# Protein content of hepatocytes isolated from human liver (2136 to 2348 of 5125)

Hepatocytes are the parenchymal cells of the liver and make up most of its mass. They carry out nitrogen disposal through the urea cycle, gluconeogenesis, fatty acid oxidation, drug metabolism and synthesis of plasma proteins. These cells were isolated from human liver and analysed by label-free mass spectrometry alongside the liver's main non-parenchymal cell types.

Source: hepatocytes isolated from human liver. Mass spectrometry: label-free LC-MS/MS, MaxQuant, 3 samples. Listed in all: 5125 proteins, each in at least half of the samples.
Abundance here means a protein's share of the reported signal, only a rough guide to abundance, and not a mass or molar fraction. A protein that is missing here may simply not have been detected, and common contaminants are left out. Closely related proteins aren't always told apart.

| rank | gene name | description | share (ppm) | found in |
| --- | --- | --- | --- | --- |
| 2136 | AS3MT | Arsenite methyltransferase | 20 | 3/3 |
| 2137 | EIF4E | Eukaryotic translation initiation factor 4E | 20 | 3/3 |
| 2138 | KIF5B | Kinesin-1 heavy chain | 20 | 3/3 |
| 2139 | TAPBP | Tapasin | 20 | 3/3 |
| 2140 | EIF1AX/EIF1AY | Eukaryotic translation initiation factor 1A, X-chromosomal | 19 | 3/3 |
| 2141 | OAS1 | 2'-5'-oligoadenylate synthase 1 | 19 | 3/3 |
| 2142 | HABP2 | Factor VII-activating protease | 19 | 3/3 |
| 2143 | LAD1 | Ladinin-1 | 19 | 3/3 |
| 2144 | RBBP7 | Histone-binding protein RBBP7 | 19 | 3/3 |
| 2145 | KLKB1 | Plasma kallikrein | 19 | 3/3 |
| 2146 | ICAM1 | Intercellular adhesion molecule 1 | 19 | 3/3 |
| 2147 | NECTIN2 | Nectin-2 | 19 | 3/3 |
| 2148 | PEF1 | Peflin | 19 | 3/3 |
| 2149 | C6 | Complement component C6 | 19 | 3/3 |
| 2150 | PTER | N-acetyltaurine hydrolase | 19 | 3/3 |
| 2151 | SLC38A10 | Solute carrier family 38 member 10 | 19 | 3/3 |
| 2152 | GSTT2B/GSTT2 | Glutathione S-transferase theta-2B | 19 | 3/3 |
| 2153 | DPP3 | Dipeptidyl peptidase 3 | 19 | 3/3 |
| 2154 | CKAP5 | Cytoskeleton-associated protein 5 | 19 | 3/3 |
| 2155 | SRSF9 | Serine/arginine-rich splicing factor 9 | 19 | 3/3 |
| 2156 | IFI35 | Interferon-induced 35 kDa protein | 19 | 3/3 |
| 2157 | NADSYN1 | Glutamine-dependent NAD(+) synthetase | 19 | 3/3 |
| 2158 | TOMM20 | Mitochondrial import receptor subunit TOM20 homolog | 19 | 3/3 |
| 2159 | PI4KA | Phosphatidylinositol 4-kinase alpha | 19 | 3/3 |
| 2160 | SAT2 | Thialysine N-epsilon-acetyltransferase | 19 | 3/3 |
| 2161 | SLC25A46 | Mitochondrial outer membrane protein SLC25A46 | 19 | 3/3 |
| 2162 | MAP7 | Ensconsin | 19 | 3/3 |
| 2163 | COPZ1 | Coatomer subunit zeta-1 | 19 | 3/3 |
| 2164 | TMOD1 | Tropomodulin-1 | 19 | 3/3 |
| 2165 | ASMTL | Probable bifunctional dTTP/UTP pyrophosphatase/methyltransferase protein | 19 | 3/3 |
| 2166 | DNAJB1 | DnaJ homolog subfamily B member 1 | 19 | 3/3 |
| 2167 | TXLNG | Gamma-taxilin | 19 | 3/3 |
| 2168 | ITSN1 | Intersectin-1 | 19 | 3/3 |
| 2169 | RAB20 | Ras-related protein Rab-20 | 19 | 3/3 |
| 2170 | IRGQ | Immunity-related GTPase family Q protein | 19 | 3/3 |
| 2171 | TMX4 | Thioredoxin-related transmembrane protein 4 | 19 | 3/3 |
| 2172 | SYNE1 | Nesprin-1 | 19 | 3/3 |
| 2173 | FKBP11 | Peptidyl-prolyl cis-trans isomerase FKBP11 | 19 | 3/3 |
| 2174 | SMARCC2 | SWI/SNF complex subunit SMARCC2 | 19 | 3/3 |
| 2175 | LARP1 | La-related protein 1 | 19 | 3/3 |
| 2176 | ALG9 | Alpha-1,2-mannosyltransferase ALG9 | 19 | 3/3 |
| 2177 | ARMC1 | Armadillo repeat-containing protein 1 | 19 | 3/3 |
| 2178 | RMDN1 | Regulator of microtubule dynamics protein 1 | 19 | 3/3 |
| 2179 | CYP39A1 | 24-hydroxycholesterol 7-alpha-hydroxylase | 19 | 3/3 |
| 2180 | DAG1 | Dystroglycan 1 | 19 | 3/3 |
| 2181 | CNN3 | Calponin-3 | 19 | 3/3 |
| 2182 | SNX5 | Sorting nexin-5 | 19 | 3/3 |
| 2183 | TXNDC17 | Thioredoxin domain-containing protein 17 | 19 | 3/3 |
| 2184 | USP7 | Ubiquitin carboxyl-terminal hydrolase 7 | 19 | 3/3 |
| 2185 | TK2 | Thymidine kinase 2, mitochondrial | 19 | 3/3 |
| 2186 | NUP107 | Nuclear pore complex protein Nup107 | 19 | 3/3 |
| 2187 | CCDC51 | Mitochondrial potassium channel | 19 | 3/3 |
| 2188 | MRPL39 | Large ribosomal subunit protein mL39 | 18 | 3/3 |
| 2189 | SGPP1 | Sphingosine-1-phosphate phosphatase 1 | 18 | 3/3 |
| 2190 | OGFR | Opioid growth factor receptor | 18 | 3/3 |
| 2191 | ALAS1 | 5-aminolevulinate synthase, non-specific, mitochondrial | 18 | 3/3 |
| 2192 | LUC7L3 | Luc7-like protein 3 | 18 | 3/3 |
| 2193 | MARS2 | Methionine--tRNA ligase, mitochondrial | 18 | 3/3 |
| 2194 | QPCTL | Glutaminyl-peptide cyclotransferase-like protein | 18 | 3/3 |
| 2195 | GOSR1 | Golgi SNAP receptor complex member 1 | 18 | 3/3 |
| 2196 | SYNPO | Synaptopodin | 18 | 3/3 |
| 2197 | IGFALS | Insulin-like growth factor-binding protein complex acid labile subunit | 18 | 3/3 |
| 2198 | TEX264 | Testis-expressed protein 264 | 18 | 3/3 |
| 2199 | ATP11C | Phospholipid-transporting ATPase IG | 18 | 3/3 |
| 2200 | GLRX3 | Glutaredoxin-3 | 18 | 3/3 |
| 2201 | LETMD1 | LETM1 domain-containing protein 1 | 18 | 3/3 |
| 2202 | CDC37 | Hsp90 co-chaperone Cdc37 | 18 | 3/3 |
| 2203 | STAU1 | Double-stranded RNA-binding protein Staufen homolog 1 | 18 | 3/3 |
| 2204 | SUMO2/SUMO3/SUMO4 | Small ubiquitin-related modifier 2 | 18 | 3/3 |
| 2205 | SUPV3L1 | ATP-dependent RNA helicase SUPV3L1, mitochondrial | 18 | 3/3 |
| 2206 | FAM3C | Protein FAM3C | 18 | 3/3 |
| 2207 | HERC1 | Probable E3 ubiquitin-protein ligase HERC1 | 18 | 3/3 |
| 2208 | PAK2 | Serine/threonine-protein kinase PAK 2 | 18 | 3/3 |
| 2209 | RRP12 | RRP12-like protein | 18 | 3/3 |
| 2210 | C4B | Complement C4-B | 18 | 3/3 |
| 2211 | MYO5B | Unconventional myosin-Vb | 18 | 3/3 |
| 2212 | MBLAC2 | Acyl-coenzyme A thioesterase MBLAC2 | 18 | 3/3 |
| 2213 | BAIAP2 | BAR/IMD domain-containing adapter protein 2 | 18 | 3/3 |
| 2214 | SNX9 | Sorting nexin-9 | 18 | 3/3 |
| 2215 | PARVA | Alpha-parvin | 18 | 3/3 |
| 2216 | TIMM29 | Mitochondrial import inner membrane translocase subunit Tim29 | 18 | 3/3 |
| 2217 | ZNF326 | DBIRD complex subunit ZNF326 | 18 | 3/3 |
| 2218 | ELAC2 | Zinc phosphodiesterase ELAC protein 2 | 18 | 3/3 |
| 2219 | MECP2 | Methyl-CpG-binding protein 2 | 18 | 3/3 |
| 2220 | CIRBP | Cold-inducible RNA-binding protein | 18 | 3/3 |
| 2221 | DERA | Deoxyribose-phosphate aldolase | 18 | 3/3 |
| 2222 | TNS3 | Tensin-3 | 18 | 3/3 |
| 2223 | INTS1 | Integrator complex subunit 1 | 18 | 3/3 |
| 2224 | AP3B1 | AP-3 complex subunit beta-1 | 18 | 3/3 |
| 2225 | CSNK2A1/CSNK2A3 | Casein kinase II subunit alpha | 18 | 3/3 |
| 2226 | MON2 | Protein MON2 homolog | 18 | 3/3 |
| 2227 | PSMD14 | 26S proteasome non-ATPase regulatory subunit 14 | 18 | 3/3 |
| 2228 | MIOS | GATOR2 complex protein MIOS | 18 | 3/3 |
| 2229 | TOM1 | Target of Myb1 membrane trafficking protein | 18 | 3/3 |
| 2230 | SNRPC | U1 small nuclear ribonucleoprotein C | 18 | 3/3 |
| 2231 | SRP9 | Signal recognition particle 9 kDa protein | 18 | 3/3 |
| 2232 | TM4SF5 | Transmembrane 4 L6 family member 5 | 18 | 3/3 |
| 2233 | FLAD1 | FAD synthase | 18 | 3/3 |
| 2234 | LARS2 | Leucine--tRNA ligase, mitochondrial | 18 | 3/3 |
| 2235 | CNIH1 | Protein cornichon homolog 1 | 18 | 3/3 |
| 2236 | MOCOS | Molybdenum cofactor sulfurase | 18 | 3/3 |
| 2237 | FKBP15 | FK506-binding protein 15 | 17 | 3/3 |
| 2238 | CTTNBP2NL | CTTNBP2 N-terminal-like protein | 17 | 3/3 |
| 2239 | LIPA | Lysosomal acid lipase/cholesteryl ester hydrolase | 17 | 3/3 |
| 2240 | RBKS | Ribokinase | 17 | 3/3 |
| 2241 | TIMM8B | Mitochondrial import inner membrane translocase subunit Tim8 B | 17 | 3/3 |
| 2242 | TOR1B | Torsin-1B | 17 | 3/3 |
| 2243 | TIMM23/TIMM23B | Mitochondrial import inner membrane translocase subunit Tim23 | 17 | 3/3 |
| 2244 | PLSCR4 | Phospholipid scramblase 4 | 17 | 3/3 |
| 2245 | GNA13 | Guanine nucleotide-binding protein subunit alpha-13 | 17 | 3/3 |
| 2246 | ARF5 | ADP-ribosylation factor 5 | 17 | 3/3 |
| 2247 | MRPL23 | Large ribosomal subunit protein uL23m | 17 | 3/3 |
| 2248 | PSMB8 | Proteasome subunit beta type-8 | 17 | 3/3 |
| 2249 | NPLOC4 | Nuclear protein localization protein 4 homolog | 17 | 3/3 |
| 2250 | TAP2 | Antigen peptide transporter 2 | 17 | 3/3 |
| 2251 | HDAC1 | Histone deacetylase 1 | 17 | 3/3 |
| 2252 | DDX27 | Probable ATP-dependent RNA helicase DDX27 | 17 | 3/3 |
| 2253 | UFC1 | Ubiquitin-fold modifier-conjugating enzyme 1 | 17 | 3/3 |
| 2254 | PRPSAP2 | Phosphoribosyl pyrophosphate synthase-associated protein 2 | 17 | 3/3 |
| 2255 | LAMTOR3 | Ragulator complex protein LAMTOR3 | 17 | 3/3 |
| 2256 | MCAT | Malonyl-CoA-acyl carrier protein transacylase, mitochondrial | 17 | 3/3 |
| 2257 | ACOT12 | Acetyl-coenzyme A thioesterase | 17 | 3/3 |
| 2258 | PSIP1 | PC4 and SFRS1-interacting protein | 17 | 3/3 |
| 2259 | SLC46A3 | Lysosomal proton-coupled steroid conjugate and bile acid symporter SLC46A3 | 17 | 3/3 |
| 2260 | RBBP4 | Histone-binding protein RBBP4 | 17 | 3/3 |
| 2261 | SLTM | SAFB-like transcription modulator | 17 | 3/3 |
| 2262 | PSMD4 | 26S proteasome non-ATPase regulatory subunit 4 | 17 | 3/3 |
| 2263 | BRI3BP | BRI3-binding protein | 17 | 3/3 |
| 2264 | RELA | Transcription factor p65 | 17 | 3/3 |
| 2265 | C8G | Complement component C8 gamma chain | 17 | 3/3 |
| 2266 | SFN | 14-3-3 protein sigma | 17 | 3/3 |
| 2267 | NUDT16L1 | Tudor-interacting repair regulator protein | 17 | 3/3 |
| 2268 | LEMD2 | LEM domain-containing protein 2 | 17 | 3/3 |
| 2269 | MRPS23 | Small ribosomal subunit protein mS23 | 17 | 3/3 |
| 2270 | GLS | Glutaminase kidney isoform, mitochondrial | 17 | 3/3 |
| 2271 | CHCHD6 | MICOS complex subunit MIC25 | 17 | 3/3 |
| 2272 | FAM185A | Protein FAM185A | 17 | 3/3 |
| 2273 | EPPK1 | Epiplakin | 17 | 3/3 |
| 2274 | CSNK1A1 | Casein kinase I isoform alpha | 17 | 3/3 |
| 2275 | POFUT2 | GDP-fucose protein O-fucosyltransferase 2 | 17 | 3/3 |
| 2276 | GPX2 | Glutathione peroxidase 2 | 17 | 3/3 |
| 2277 | ZNF638 | Zinc finger protein 638 | 17 | 3/3 |
| 2278 | MRPS16 | Small ribosomal subunit protein bS16m | 17 | 3/3 |
| 2279 | MTA2 | Metastasis-associated protein MTA2 | 17 | 3/3 |
| 2280 | AHSG | Alpha-2-HS-glycoprotein | 16 | 3/3 |
| 2281 | UBE2L3 | Ubiquitin-conjugating enzyme E2 L3 | 16 | 3/3 |
| 2282 | SLC31A1 | High affinity copper uptake protein 1 | 16 | 3/3 |
| 2283 | SYMPK | Symplekin | 16 | 3/3 |
| 2284 | PRRC2C | Protein PRRC2C | 16 | 3/3 |
| 2285 | CARD19 | Caspase recruitment domain-containing protein 19 | 16 | 3/3 |
| 2286 | LRRFIP2 | Leucine-rich repeat flightless-interacting protein 2 | 16 | 3/3 |
| 2287 | SERPINA9 | Serpin A9 | 16 | 2/3 |
| 2288 | NAXE | NAD(P)H-hydrate epimerase | 16 | 3/3 |
| 2289 | DNAJC5 | DnaJ homolog subfamily C member 5 | 16 | 3/3 |
| 2290 | PLIN1 | Perilipin-1 | 16 | 2/3 |
| 2291 | FAAH | Fatty-acid amide hydrolase 1 | 16 | 2/3 |
| 2292 | CRK | Adapter molecule crk | 16 | 3/3 |
| 2293 | MAT2A | S-adenosylmethionine synthase isoform type-2 | 16 | 3/3 |
| 2294 | GTPBP4 | GTP-binding protein 4 | 16 | 3/3 |
| 2295 | VAC14 | Protein VAC14 homolog | 16 | 3/3 |
| 2296 | TJP3 | Tight junction protein ZO-3 | 16 | 3/3 |
| 2297 | PRKACA | cAMP-dependent protein kinase catalytic subunit alpha | 16 | 3/3 |
| 2298 | ARHGEF12 | Rho guanine nucleotide exchange factor 12 | 16 | 3/3 |
| 2299 | ARHGAP12 | Rho GTPase-activating protein 12 | 16 | 3/3 |
| 2300 | NUP88 | Nuclear pore complex protein Nup88 | 16 | 3/3 |
| 2301 | PDAP1 | 28 kDa heat- and acid-stable phosphoprotein | 16 | 3/3 |
| 2302 | GOLT1A | Vesicle transport protein GOT1A | 16 | 3/3 |
| 2303 | DPYD | Dihydropyrimidine dehydrogenase [NADP(+)] | 16 | 3/3 |
| 2304 | CXADR | Coxsackievirus and adenovirus receptor | 16 | 3/3 |
| 2305 | RABAC1 | Prenylated Rab acceptor protein 1 | 16 | 3/3 |
| 2306 | MAN2B2 | Epididymis-specific alpha-mannosidase | 16 | 3/3 |
| 2307 | PGM3 | Phosphoacetylglucosamine mutase | 16 | 3/3 |
| 2308 | ITGA5 | Integrin alpha-5 | 16 | 3/3 |
| 2309 | ZC3H15 | Zinc finger CCCH domain-containing protein 15 | 16 | 3/3 |
| 2310 | SAFB | Scaffold attachment factor B1 | 16 | 3/3 |
| 2311 | IGHA1 | Immunoglobulin heavy constant alpha 1 | 16 | 3/3 |
| 2312 | VPS4B | Vacuolar protein sorting-associated protein 4B | 16 | 3/3 |
| 2313 | RBM47 | RNA-binding protein 47 | 16 | 3/3 |
| 2314 | PACSIN2 | Protein kinase C and casein kinase substrate in neurons protein 2 | 16 | 3/3 |
| 2315 | NUP85 | Nuclear pore complex protein Nup85 | 16 | 3/3 |
| 2316 | MRPL37 | Large ribosomal subunit protein mL37 | 16 | 3/3 |
| 2317 | ZNF207 | BUB3-interacting and GLEBS motif-containing protein ZNF207 | 16 | 3/3 |
| 2318 | TRIP11 | Thyroid receptor-interacting protein 11 | 16 | 3/3 |
| 2319 | TBC1D15 | TBC1 domain family member 15 | 15 | 3/3 |
| 2320 | TPMT | Thiopurine S-methyltransferase | 15 | 3/3 |
| 2321 | WDR81 | WD repeat-containing protein 81 | 15 | 3/3 |
| 2322 | NUP133 | Nuclear pore complex protein Nup133 | 15 | 3/3 |
| 2323 | UBAC2 | Ubiquitin-associated domain-containing protein 2 | 15 | 3/3 |
| 2324 | PARP10 | Protein mono-ADP-ribosyltransferase PARP10 | 15 | 3/3 |
| 2325 | C8B | Complement component C8 beta chain | 15 | 3/3 |
| 2326 | PYM1 | Partner of Y14 and mago | 15 | 3/3 |
| 2327 | OTUB1 | Ubiquitin thioesterase OTUB1 | 15 | 3/3 |
| 2328 | BPNT2 | Golgi-resident adenosine 3',5'-bisphosphate 3'-phosphatase | 15 | 3/3 |
| 2329 | CAPN2 | Calpain-2 catalytic subunit | 15 | 3/3 |
| 2330 | SDC1 | Syndecan-1 | 15 | 3/3 |
| 2331 | GAMT | Guanidinoacetate N-methyltransferase | 15 | 3/3 |
| 2332 | GET3 | ATPase GET3 | 15 | 3/3 |
| 2333 | CTSS | Cathepsin S | 15 | 3/3 |
| 2334 | SELENOI | Ethanolaminephosphotransferase 1 | 15 | 3/3 |
| 2335 | KYAT3 | Kynurenine--oxoglutarate transaminase 3 | 15 | 3/3 |
| 2336 | AQR | RNA helicase aquarius | 15 | 3/3 |
| 2337 | MRPL4 | Large ribosomal subunit protein uL4m | 15 | 3/3 |
| 2338 | RAB29 | Ras-related protein Rab-7L1 | 15 | 3/3 |
| 2339 | ARL6IP4 | ADP-ribosylation factor-like protein 6-interacting protein 4 | 15 | 3/3 |
| 2340 | KANK1 | KN motif and ankyrin repeat domain-containing protein 1 | 15 | 3/3 |
| 2341 | SLC44A1 | Choline transporter-like protein 1 | 15 | 3/3 |
| 2342 | LY75 | Lymphocyte antigen 75 | 15 | 3/3 |
| 2343 | OXSR1 | Serine/threonine-protein kinase OSR1 | 15 | 3/3 |
| 2344 | PLD3 | 5'-3' exonuclease PLD3 | 15 | 3/3 |
| 2345 | SLC35A4 | SLC35A4 upstream open reading frame protein | 15 | 3/3 |
| 2346 | ALG6 | Dolichyl pyrophosphate Man9GlcNAc2 alpha-1,3-glucosyltransferase | 15 | 3/3 |
| 2347 | MICOS13 | MICOS complex subunit MIC13 | 15 | 3/3 |
| 2348 | LYRM4 | LYR motif-containing protein 4 | 15 | 3/3 |